**A-type ATP synthase subunit H (atpH) in Haloferax volcanii**

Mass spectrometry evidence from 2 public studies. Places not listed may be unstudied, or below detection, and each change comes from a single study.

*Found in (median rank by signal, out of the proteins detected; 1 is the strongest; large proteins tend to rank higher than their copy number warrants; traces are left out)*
  cultured cells; no. 860 of 2200 (1 study)

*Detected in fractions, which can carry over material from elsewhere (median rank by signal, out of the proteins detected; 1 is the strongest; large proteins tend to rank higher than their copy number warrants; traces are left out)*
  cultured cells, membranes; no. 120 of 2200 (1 study)
  cultured cells, soluble fraction; no. 250 of 2200 (1 study)